# Extracellular vesicle proteins from Zika virus-exposed rhesus macaque syncytiotrophoblasts

Rhesus macaque trophoblast stem cells were differentiated into three-dimensional syncytiotrophoblast aggregates, which model the early-gestation placental layer in contact with maternal blood. The aggregates were exposed to the African Zika virus strain DAK AR 41524 for 48 hours. Mock controls received virus-free conditioned medium from Vero cells, the line used to grow the virus stock. Extracellular vesicles were then isolated from the culture medium by ultrafiltration and size-exclusion chromatography. Syncytiotrophoblasts support productive Zika virus replication in this model.

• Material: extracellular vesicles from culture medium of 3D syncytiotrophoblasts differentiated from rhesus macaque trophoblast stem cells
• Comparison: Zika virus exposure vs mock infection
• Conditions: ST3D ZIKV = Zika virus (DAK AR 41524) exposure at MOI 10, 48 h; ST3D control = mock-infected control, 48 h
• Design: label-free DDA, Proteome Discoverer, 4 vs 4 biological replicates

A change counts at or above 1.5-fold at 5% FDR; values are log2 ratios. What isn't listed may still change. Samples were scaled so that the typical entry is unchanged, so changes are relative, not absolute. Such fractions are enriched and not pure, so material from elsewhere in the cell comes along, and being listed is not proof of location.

Of 398 proteins compared, 2 were higher and 2 lower in “ST3D ZIKV” than in “ST3D control”.

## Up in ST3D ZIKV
gene or accession	name	organism	log2 ratio
Q32ZE1	Genome polyprotein	Zika virus	+4.7
HDLBP	High density lipoprotein binding protein	Macaca mulatta	+2.2

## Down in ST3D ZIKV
symbol	accession	protein	log2 ratio
APLP2	F7FJ74	Amyloid beta precursor like protein 2	-1.7
PLTP	F6RAY8	Phospholipid transfer protein	-1.5

The Zika virus genome polyprotein rises most, showing that viral proteins travel with the vesicle preparations, though a small carryover of virions cannot be excluded. HDLBP (vigilin), which also rises, is an RNA-binding protein reported to act as a host factor in flavivirus replication.